H3-5 Histone H3.3C in Mus musculus [P02301]

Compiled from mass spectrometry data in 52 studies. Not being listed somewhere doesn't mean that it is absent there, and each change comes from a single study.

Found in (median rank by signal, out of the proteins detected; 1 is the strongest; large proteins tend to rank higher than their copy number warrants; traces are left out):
  rod photoreceptors [#2 of 1100 (1 study)]
  gastric epithelial cells [#8 of 4400 (1 study)]
  cortical thymic epithelial cells [#8 of 2900 (1 study)]
  glomeruli [#23 of 9700 (1 study)]
  cone photoreceptors [#9 of 1100 (1 study)]
  humerus [#9 of 240 (1 study)]
  LSK hematopoietic stem and progenitor cells [#25 of 1500 (1 study)]
  pancreatic cancer organoids [#120 of 5100 (1 study)]
  colon (Mus musculus with Citrobacter rodentium) [#150 of 4700 (1 study)]
  mammary xenograft tumor (Homo sapiens with Mus musculus) [#290 of 8100 (1 study)]
  feces [#110 of 990 (1 study)]
  kidney (Mus musculus with Mouse kidney parvovirus) [#200 of 2100 (1 study)]
  monocytic MDSCs [#290 of 1900 (1 study)]
  kidney cortex [#360 of 1700 (1 study)]
  Pfa1 embryonic fibroblasts [#480 of 1900 (1 study)]
  Hoxb8-FL cells [#760 of 2600 (1 study)]
  intestinal crypt (Paneth cell-enriched) [#480 of 1000 (1 study)]
  blood basophils [#1100 of 3700 (1 study)]
  brainstem [#1200 of 3300 (1 study)]
  flexor digitorum brevis muscle [#910 of 1700 (1 study)]
  KPK cells [#1500 of 3700 (1 study)]
  KP-1 cells [#1500 of 3600 (1 study)]
  lineage-negative bone marrow cells [#1600 of 4000 (1 study)]
  heart [#1700 of 3800 (6 studies, 230 to 2500)]
  extensor digitorum longus muscle [#1100 of 1600 (1 study)]
  frontal cortex [#1600 of 2800 (2 studies, 790 to 2400)]
  muscle [#1900 of 3500 (1 study)]
  Y1 cells [#1900 of 3400 (1 study)]
  Th17 cells [#3100 of 6000 (1 study)]
  colon epithelial cells [#3200 of 6200 (2 studies, 3000 to 3500)]
  fibroblasts [#5100 of 7900 (1 study)]

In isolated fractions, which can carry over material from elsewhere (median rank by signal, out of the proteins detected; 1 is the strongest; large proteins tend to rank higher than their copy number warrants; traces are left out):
  tail tendon, high salt/SDS extract [#6 of 1100 (1 study)]
  tail tendon, soluble fraction [#13 of 2600 (1 study)]
  liver, membranes [#23 of 3500 (1 study)]
  cultured cancer cell lines, extracellular vesicles [#36 of 1400 (1 study)]
  SCLC cells, extracellular vesicles [#62 of 2300 (1 study)]
  3T3-J2 fibroblasts, culture medium [#63 of 1100 (1 study)]
  pancreas, extracellular matrix-enriched fraction [#68 of 1200 (1 study)]
  pancreas, extracellular matrix [#35 of 200 (1 study)]
  67NR cells, extracellular vesicles [#61 of 510 (1 study)]
  pluripotent stem cells, chromatin [#330 of 5600 (1 study)]
  lung, nuclear extract [#1300 of 7400 (1 study)]
  heart left ventricle, soluble fraction [#1100 of 3800 (1 study)]
  liver, nuclear extract [#1900 of 6500 (1 study)]
  kidney, nuclear extract [#2000 of 7200 (1 study)]

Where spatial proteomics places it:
  nucleus [liver]
  nuclear chromatin [E14TG2a cells]
  chromatin [E14TG2a cells]

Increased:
  angiotensin II infusion vs saline — aorta segments of adult male Apoe-/- mice — 1.6-fold (n=48)
  Slc33a1 knockout with empty vector vs Slc33a1 cDNA add-back — Slc33a1 knockout KPK mouse lung cancer cells — 1.4-fold (n=3)

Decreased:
  low-quality vs standard-quality feeder layer, medium at 6 h — conditioned medium of lethally irradiated mouse 3T3-J2 fibroblast feeder cells — 8.6-fold (n=3)
  low-quality vs standard-quality feeder layer, medium at 16 h — conditioned medium of lethally irradiated mouse 3T3-J2 fibroblast feeder cells — 2.2-fold (n=3)
  50 uM H2O2 for 12 h vs untreated — mouse 661W photoreceptor-derived cells — 1.3-fold (n=3)
  activated vs naive — primary B cells from mouse lymph nodes — 3.5-fold (n=3)
  anti-CD40 (40 h) vs naive — B cells purified from lymph nodes of adult C57BL/6 mice — 2.1-fold (n=3)
  anti-CD40 + IL-4 (40 h) vs naive — B cells purified from lymph nodes of adult C57BL/6 mice — 5-fold (n=3)
  anti-IgM (40 h) vs naive — B cells purified from lymph nodes of adult C57BL/6 mice — 4.9-fold (n=3)
  anti-IgM + anti-CD40 (40 h) vs naive — B cells purified from lymph nodes of adult C57BL/6 mice — 3.8-fold (n=3); this study has 2 more such comparisons
  12 weeks high-fat diet vs chow diet, in wild type — brown adipose tissue of mice — 1.4-fold (n=4)
  Rbm20 R636Q knock-in vs wild type — NP-40 soluble fraction of left ventricles of 14-17 week old mice — 1.5-fold (n=6)
  extracellular Kdo2-lipid A (1 ng/mL, 24 h) vs untreated — immortalized bone-marrow-derived macrophages from mice — 2-fold (n=3)
  transfected Kdo2-lipid A (1 ng/mL, 24 h) vs untreated — immortalized bone-marrow-derived macrophages from mice — 1.9-fold (n=3)
  Pam3CSK4 priming then transfected Kdo2-lipid A vs untreated — immortalized bone-marrow-derived macrophages from mice — 1.8-fold (n=3)
  Pam3CSK4 priming then transfected lipid IVa vs untreated — immortalized bone-marrow-derived macrophages from mice — 1.8-fold (n=3)

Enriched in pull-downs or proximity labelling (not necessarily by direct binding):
  B2 SINE 5' fragment RNA pull-down vs biotin-only pull-down — sciatic nerve axoplasm of mice, pulled down with biotinylated RNA — 3.7-fold (n=3)